Title: Saccharomyces cerevisiae Dolichyl pyrophosphate Glc1Man9GlcNAc2 alpha-1,3-glucosyltransferase (ALG8)

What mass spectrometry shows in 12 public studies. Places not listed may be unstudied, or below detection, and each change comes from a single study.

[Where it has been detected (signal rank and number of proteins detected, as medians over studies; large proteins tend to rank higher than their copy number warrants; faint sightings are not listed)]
  cultured cells; #2200 of 3800 (10 studies, middle half 2000 to 2600)

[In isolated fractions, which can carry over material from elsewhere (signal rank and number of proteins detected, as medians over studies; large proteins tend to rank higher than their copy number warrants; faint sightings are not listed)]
  cultured cells, ER membranes, Rtn1 immunoisolation; #400 of 1600 (1 study)
  cultured cells, ER membranes, Elo3 immunoisolation; #480 of 2100 (1 study)

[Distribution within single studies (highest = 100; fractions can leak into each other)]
  fractions of cultured cells: ER membranes, Rtn1 immunoisolation 100, carbonate-washed membranes 18, crude membranes 7, whole 3
  fractions of cultured cells: 78,000 g pellet 100, 6,000 g pellet 91, 3,000 g pellet 48, 12,000 g pellet 41, down to 24,000 g pellet 35

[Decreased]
  desiccated and rehydrated soluble fraction vs total lysate, in clarified lysate of Saccharomyces cerevisiae BY4742 cells from log-phase culture: quantified only in total lysate (n=3)

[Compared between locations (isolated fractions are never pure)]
  Elo3-isolated ER membranes vs whole cell lysate, in Saccharomyces cerevisiae cells expressing Elo3 bait grown in SCD complete medium: 22× higher (n=3)
  Rtn1-isolated ER membranes vs whole cell lysate, in Saccharomyces cerevisiae cells expressing Rtn1 bait grown in SCD complete medium: 18× higher (n=3)